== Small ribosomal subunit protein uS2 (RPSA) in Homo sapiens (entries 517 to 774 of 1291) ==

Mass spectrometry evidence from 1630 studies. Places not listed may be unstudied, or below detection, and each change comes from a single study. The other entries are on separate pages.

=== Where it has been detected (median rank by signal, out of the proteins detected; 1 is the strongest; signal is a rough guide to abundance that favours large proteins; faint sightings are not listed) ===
KMS-34 cells | no. 230 of 4700 (1 study)
Calu-3 cells (Homo sapiens with Severe acute respiratory syndrome coronavirus 2) | no. 290 of 7400 (4 studies, 52 to 880)
adrenal gland | no. 270 of 6300 (3 studies, 160 to 280)
Patu-T cells | no. 180 of 2800 (1 study)
air-liquid interface bronchial epithelial cultures (Homo sapiens with Rhinovirus C) | no. 150 of 1900 (1 study)
meibomian gland carcinoma cells | no. 210 of 3800 (1 study)
A549 cells (Homo sapiens with Human adenovirus C serotype 5) | no. 260 of 5600 (1 study)
NCI-H838 cells | no. 190 of 3100 (1 study)
A673 cells | no. 260 of 5900 (2 studies, 78 to 450)
D283 Med cells | no. 340 of 9600 (1 study)
spinal cord | no. 99 of 820 (1 study)
dermal lymphatic endothelial cells | no. 240 of 4600 (1 study)
head and neck squamous cell carcinoma tumor | no. 340 of 9200 (1 study)
SET-2 cells | no. 270 of 5900 (1 study)
oral squamous cell carcinoma tissue | no. 150 of 1700 (1 study)
iPSC-derived neural stem cells (Homo sapiens with Zika virus) | no. 140 of 1500 (1 study)
dorsal subventricular zone | no. 99 of 770 (1 study)
MEL202 R625G-DEG cells | no. 320 of 7900 (1 study)
monocyte-derived macrophages | no. 220 of 3900 (10 studies, middle half 150 to 370)
Ewing sarcoma xenograft tumors (Homo sapiens with Mus musculus) | no. 270 of 5600 (1 study)
WM-266-4 cells | no. 180 of 2500 (1 study)
umbilical cord blood | no. 170 of 2200 (1 study)
HepaRG cells | no. 170 of 2200 (3 studies, 160 to 240)
lung airway cells | no. 140 of 1500 (1 study)
skeletal muscle myotubes | no. 210 of 3400 (2 studies, 64 to 360)
small intestine epithelium | no. 110 of 890 (1 study)
neuroblastoma cells | no. 140 of 1600 (3 studies, 54 to 200)
stem cell-derived cardiomyocyte aggregates | no. 230 of 4000 (1 study)
iPSC-derived astrocytes (Homo sapiens with JC polyomavirus) | no. 320 of 7600 (1 study)
bone marrow stromal stem cells | no. 220 of 3700 (1 study)
SiHa cells (Homo sapiens with Human papillomavirus type 16) | no. 230 of 3900 (1 study)
ARPE-19 cells | no. 300 of 6600 (2 studies, 130 to 470)
adrenal medulla | no. 180 of 2400 (1 study)
glioblastoma stem cells | no. 200 of 2900 (2 studies, 120 to 280)
tonsil | no. 230 of 3600 (2 studies, 210 to 240)
pancreatic islets | no. 260 of 4700 (3 studies, 160 to 520)
OV231 cells | no. 320 of 7200 (1 study)
RT-112 cells | no. 190 of 2600 (2 studies, 140 to 240)
NALM-6 cells | no. 350 of 8100 (1 study)
distal colon | no. 150 of 1600 (1 study)
MDA-MB-435 cells | no. 180 of 2000 (1 study)
1BR3-hTERT cells | no. 340 of 7400 (1 study)
CD4+CCR6+ T cells | no. 280 of 5000 (1 study)
oral squamous cell carcinoma | no. 260 of 4600 (1 study)
VM-Cub-1 cells | no. 190 of 2400 (1 study)
urothelial tumor cells | no. 240 of 3700 (1 study)
liver | no. 270 of 4700 (21 studies, middle half 210 to 330)
MKN45 cells | no. 200 of 2400 (1 study)
bone marrow stromal cells | no. 210 of 2800 (2 studies, 62 to 360)
H1792 cells | no. 220 of 2900 (1 study)
endothelial cells | no. 210 of 2700 (2 studies, 89 to 330)
menstrual blood-derived mesenchymal stem cells | no. 140 of 1300 (1 study)
Tig120 fibroblasts | no. 240 of 3500 (1 study)
bile duct | no. 210 of 2800 (2 studies, 170 to 260)
LGG275 astrocytoma cells | no. 300 of 5300 (1 study)
MOLT-4 cells | no. 300 of 5600 (2 studies, 220 to 390)
HCC827 cells | no. 270 of 4500 (2 studies, 140 to 410)
ovary | no. 250 of 3600 (2 studies, 180 to 320)
prostate | no. 210 of 2500 (4 studies, 80 to 230)
placenta | no. 160 of 1600 (3 studies, 160 to 240)
proximal colon | no. 160 of 1600 (1 study)
gastric tumor stroma | no. 160 of 1500 (1 study)
monocyte-derived dendritic cells | no. 190 of 2100 (1 study)
Calu-3 cells | no. 360 of 7400 (2 studies, 73 to 650)
giant cell tumor of bone cells | no. 350 of 7000 (1 study)
germinal vesicle oocytes | no. 330 of 6000 (1 study)
tumor-associated macrophages | no. 290 of 4700 (2 studies, 180 to 400)
fibroblastic foci | no. 190 of 2000 (2 studies, 110 to 260)
anterior lens capsule | no. 310 of 5500 (1 study)
pancreatic tumor | no. 300 of 5100 (4 studies, 210 to 420)
HFF cells infected with parasites (Toxoplasma gondii with Homo sapiens) | no. 270 of 4000 (1 study)
iPSC-derived astrocytes | no. 350 of 6800 (4 studies, 69 to 620)
SNU-C5 cells (Homo sapiens with Escherichia coli) | no. 410 of 9100 (1 study)
iPSC-derived macrophages | no. 290 of 4500 (4 studies, 270 to 330)
RD cells (Homo sapiens with Enterovirus A71) | no. 220 of 2600 (1 study)
cardiac microtissue | no. 250 of 3300 (1 study)
lymphoblastoid cells | no. 260 of 3600 (2 studies, 200 to 320)
RH36 cells | no. 280 of 4300 (1 study)
breast lobules | no. 130 of 900 (1 study)
high-grade glioma | no. 260 of 3500 (2 studies, 210 to 300)
HEK293T cells (Homo sapiens with Human immunodeficiency virus 1) | no. 120 of 800 (1 study)
intestinal epithelial cell monolayers | no. 320 of 5500 (1 study)
LN-229 cells | no. 200 of 2000 (2 studies, 76 to 320)
Flp-In 293 cells | no. 390 of 7700 (1 study)
cardiac fibroblasts | no. 250 of 3200 (2 studies, 200 to 300)
internal thoracic artery endothelial cells | no. 250 of 3000 (1 study)
kidney tubular epithelial cells | no. 440 of 9200 (1 study)
low-grade serous ovarian carcinoma cell lines | no. 340 of 5500 (1 study)
SNU-C5 cells | no. 410 of 8000 (1 study)
SiHa cells | no. 170 of 1400 (1 study)
Huh7 cells (Homo sapiens with Severe acute respiratory syndrome coronavirus 2) | no. 360 of 5900 (2 studies, 140 to 580)
MCF7-TR cells | no. 260 of 3100 (1 study)
SW1710 cells | no. 240 of 2500 (1 study)
NCI-H1975 cells | no. 260 of 3000 (1 study)
glioblastoma | no. 270 of 3200 (7 studies, 86 to 1300)
pancreatic stellate cells | no. 240 of 2600 (2 studies, 81 to 400)
ovarian clear cell carcinoma cells | no. 370 of 6100 (1 study)
AMO-1 cells | no. 300 of 3900 (2 studies, 180 to 420)
glioblastoma tumor | no. 270 of 3100 (1 study)
naive pluripotent stem cells | no. 310 of 4300 (1 study)
pluripotent stem cell-derived neurons | no. 310 of 4100 (1 study)
urothelial tumoroids | no. 300 of 3800 (1 study)
hepatocytes | no. 310 of 4100 (5 studies, 290 to 320)
293T cells | no. 420 of 7600 (1 study)
Huh7 cells (Homo sapiens with SARS coronavirus) | no. 390 of 6500 (1 study)
osteosarcoma cells | no. 410 of 7100 (1 study)
osteoblasts | no. 410 of 7100 (1 study)
pancreatic tumor stroma | no. 220 of 1900 (1 study)
craniopharyngioma | no. 300 of 3600 (1 study)
lymph node | no. 220 of 2000 (1 study)
ascending colon | no. 240 of 2300 (1 study)
OKF6/TERT1 cells | no. 320 of 4100 (1 study)
Hs68 cells | no. 170 of 1200 (1 study)
cervical squamous cell carcinoma cells | no. 400 of 6300 (1 study)
buccal epithelial cells | no. 110 of 440 (1 study)
limbal epithelial stem cells | no. 330 of 4100 (1 study)
GSC456 glioblastoma stem cells | no. 430 of 7000 (1 study)
BT-20 cells | no. 400 of 6000 (2 studies, 46 to 760)
NCH82 cells | no. 260 of 2600 (1 study)
BT-549 cells | no. 400 of 5900 (4 studies, 140 to 1000)
A549-hACE2 cells | no. 430 of 6700 (1 study)
pelvis bone marrow | no. 390 of 5500 (1 study)
C-28/I2 cells | no. 320 of 3800 (1 study)
A549-hACE2 cells (Homo sapiens with Severe acute respiratory syndrome coronavirus 2) | no. 430 of 6700 (1 study)
trigeminal ganglion | no. 250 of 2300 (1 study)
testicular peritubular cells | no. 180 of 1200 (1 study)
breast | no. 260 of 2300 (6 studies, 110 to 950)
B cells | no. 290 of 2900 (3 studies, 74 to 2700)
primary hepatocytes | no. 380 of 4900 (3 studies, 260 to 390)
skin | no. 230 of 1800 (14 studies, middle half 170 to 310)
neural retina | no. 160 of 810 (1 study)
cartilage chondrocytes | no. 300 of 3100 (1 study)
vertebra bone marrow | no. 400 of 5400 (1 study)
hepatocyte spheroids | no. 330 of 3700 (1 study)
293T cells (Homo sapiens with Severe acute respiratory syndrome coronavirus 2) | no. 480 of 7600 (1 study)
pancreatic stroma | no. 250 of 2000 (1 study)
HEK293T cells (Homo sapiens with Human immunodeficiency virus 2) | no. 160 of 820 (1 study)
pericytes (Homo sapiens with Severe acute respiratory syndrome coronavirus 2) | no. 450 of 6500 (1 study)
endometrial organoids | no. 180 of 1100 (1 study)
OSU-CLL cells | no. 160 of 840 (1 study)
acute myeloid leukemia cells | no. 370 of 4300 (1 study)
3D intestinal model | no. 190 of 1100 (1 study)
terminal ileum | no. 220 of 1500 (1 study)
upper respiratory tract swabs (Homo sapiens with Severe acute respiratory syndrome coronavirus 2) | no. 200 of 1200 (1 study)
trophoblast stem cells | no. 380 of 4400 (1 study)
RC-K8 cells | no. 520 of 7800 (1 study)
amnion | no. 270 of 2100 (1 study)
lung | no. 330 of 3200 (8 studies, middle half 230 to 420)
meningioma | no. 240 of 1600 (2 studies, 170 to 300)
Hs 578T cells | no. 440 of 5600 (2 studies, 220 to 660)
stem cell-derived islets | no. 400 of 4700 (1 study)
hippocampal graft (Homo sapiens with Mus musculus) | no. 520 of 7600 (1 study)
nasal mucosa | no. 290 of 2400 (2 studies, 150 to 430)
bone marrow plasma cells | no. 410 of 4900 (2 studies, 210 to 620)
BPH1 cells | no. 240 of 1600 (1 study)
myospheres | no. 290 of 2500 (1 study)
iPSC-derived neural cells | no. 540 of 8300 (1 study)
adipocytes | no. 360 of 3700 (2 studies, 340 to 390)
cortical organoids | no. 410 of 4800 (5 studies, 120 to 980)
LNCaP-abl cells | no. 260 of 1900 (1 study)
3D intestinal model (Homo sapiens with Entamoeba histolytica) | no. 210 of 1200 (1 study)
placental villi | no. 340 of 3200 (1 study)
adipose tissue mast cells | no. 330 of 3000 (1 study)
placental villi (Homo sapiens with Zika virus) | no. 340 of 3200 (1 study)
synovial fibroblasts | no. 280 of 2200 (3 studies, 73 to 320)
U1 cells (Homo sapiens with Human immunodeficiency virus 1) | no. 490 of 6400 (1 study)
skin mast cells | no. 330 of 2900 (1 study)
aortic valve | no. 380 of 3800 (1 study)
pancreatic neuroendocrine neoplasm | no. 510 of 7000 (1 study)
OMM2.3 cells | no. 350 of 3300 (1 study)
HFFF-TERT fibroblasts (Homo sapiens with Vaccinia virus) | no. 520 of 6900 (2 studies, 300 to 740)
intestine | no. 300 of 2400 (2 studies, 31 to 580)
iPSC-derived neuronal cells | no. 560 of 7600 (1 study)
K029A cells | no. 520 of 6600 (1 study)
fibroblasts (Homo sapiens with Human betaherpesvirus 5) | no. 530 of 6900 (1 study)
SUIT-2.028 cells | no. 270 of 1700 (1 study)
pericytes (Homo sapiens with Human immunodeficiency virus 1 with Severe acute respiratory syndrome coronavirus 2) | no. 520 of 6500 (1 study)
luminal progenitor cells | no. 500 of 5800 (1 study)
cancer cell lines | no. 540 of 6900 (2 studies, 240 to 850)
differentiated neural progenitor cells | no. 500 of 5900 (1 study)
WI-38 cells | no. 330 of 2500 (1 study)
MCF7 and T47D cells | no. 560 of 7400 (1 study)
mammary gland | no. 200 of 950 (1 study)
hair shaft | no. 140 of 440 (1 study)
HFFF-TERT fibroblasts | no. 560 of 6900 (2 studies, 330 to 790)
liver microtissues | no. 240 of 1300 (1 study)
epiretinal membrane | no. 230 of 1200 (1 study)
skin-derived mast cells | no. 430 of 4100 (1 study)
kidney | no. 360 of 2700 (10 studies, middle half 330 to 520)
bladder cancer cell lines | no. 480 of 4900 (1 study)
Hep3B2.1-7 cells | no. 550 of 6600 (1 study)
tear fluid and conjunctival cells | no. 230 of 1100 (1 study)
decidua | no. 300 of 1900 (1 study)
N/TERT-1 keratinocytes | no. 570 of 6900 (1 study)
SW480 and SW620 cells | no. 420 of 3700 (1 study)
dermal microvascular endothelial cells | no. 560 of 6700 (2 studies, 56 to 1100)
myocardium | no. 370 of 2800 (1 study)
substantia nigra | no. 500 of 5000 (2 studies, 410 to 580)
left ventricle | no. 500 of 5000 (5 studies, 160 to 730)
tumor interstitial fluid | no. 260 of 1400 (2 studies, 170 to 350)
HCA2 fibroblasts | no. 310 of 2000 (1 study)
left ventricle myocardium | no. 300 of 1800 (2 studies, 250 to 350)
ileum | no. 420 of 3500 (1 study)
2-cell embryo | no. 550 of 6100 (1 study)
chorionic villi | no. 240 of 1100 (2 studies, 170 to 310)
nasal epithelium ALI culture (Homo sapiens with Severe acute respiratory syndrome coronavirus 2) | no. 470 of 4300 (1 study)
subcutaneous adipose tissue | no. 400 of 3100 (4 studies, 250 to 560)
tubulointerstitium | no. 260 of 1300 (1 study)
carotid atherosclerotic plaque | no. 400 of 3000 (2 studies, 290 to 500)
colon submucosa/wall | no. 400 of 3000 (1 study)
synovial membrane | no. 610 of 7000 (1 study)
fibroblasts (Homo sapiens with Murine respirovirus) | no. 630 of 7300 (1 study)
kidney tubulointerstitium | no. 610 of 6800 (1 study)
entorhinal cortex | no. 510 of 4800 (1 study)
thyroid | no. 330 of 1900 (3 studies, 160 to 650)
pericytes | no. 600 of 6500 (1 study)
visceral adipose tissue | no. 360 of 2300 (3 studies, 220 to 750)
nasal epithelium ALI culture | no. 500 of 4300 (1 study)
MSTO-211H spheroids | no. 150 of 360 (1 study)
CA1 region of hippocampus | no. 560 of 5300 (1 study)
sonicate fluid | no. 340 of 1900 (2 studies, 320 to 350)
gingival crevicular fluid (Homo sapiens with microbial community) | no. 390 of 2500 (1 study)
brain | no. 550 of 4900 (4 studies, 370 to 1900)
ovarian carcinoma | no. 520 of 4400 (1 study)
SNU-423 cells | no. 640 of 6600 (1 study)
retina | no. 500 of 4100 (2 studies, 460 to 540)
BJ fibroblasts | no. 400 of 2500 (1 study)
left atrium | no. 580 of 5300 (1 study)
valve interstitial cells | no. 700 of 7600 (1 study)
astrocytes (Homo sapiens with Human immunodeficiency virus 1 with Severe acute respiratory syndrome coronavirus 2) | no. 600 of 5600 (1 study)
SEM cells | no. 720 of 8100 (1 study)
mitral valve | no. 350 of 1900 (2 studies, 320 to 390)
femoral artery | no. 500 of 3600 (1 study)
glomerulus | no. 340 of 1700 (4 studies, 210 to 650)
mammary epithelial and breast cancer cell lines | no. 540 of 4300 (1 study)
HEK293T cells (Homo sapiens with Severe acute respiratory syndrome coronavirus 2) | no. 600 of 5200 (1 study)
astrocytes (Homo sapiens with Severe acute respiratory syndrome coronavirus 2) | no. 620 of 5600 (1 study)
kidney cortex | no. 470 of 3100 (3 studies, 19 to 780)
Huh7 cells (Homo sapiens with MERS coronavirus) | no. 700 of 6900 (1 study)
T2 cells | no. 580 of 4700 (1 study)
NUGC-4 cells | no. 410 of 2300 (1 study)
right atrial appendage | no. 540 of 3900 (1 study)
heart left ventricle | no. 480 of 3100 (5 studies, 430 to 970)
anus | no. 440 of 2600 (1 study)
cerebral cortex | no. 540 of 3700 (5 studies, 62 to 980)
iris | no. 460 of 2800 (1 study)
intervertebral disc (Homo sapiens with Mycobacterium tuberculosis) | no. 340 of 1400 (1 study)
skull bone marrow | no. 600 of 4300 (1 study)
iPSC-derived retinal pigment epithelium | no. 790 of 7600 (1 study)
prostate tumor xenograft | no. 350 of 1500 (1 study)
sperm | no. 460 of 2600 (7 studies, 210 to 830)
temporal cortex | no. 630 of 4800 (2 studies, 590 to 680)
heart | no. 540 of 3500 (4 studies, 250 to 760)
KM12 cells | no. 680 of 5500 (2 studies, 170 to 1200)
HBLAK cells | no. 460 of 2400 (1 study)
intervertebral disc | no. 340 of 1400 (1 study)
interventricular septum | no. 690 of 5400 (1 study)
glomeruli | no. 260 of 790 (3 studies, 190 to 280)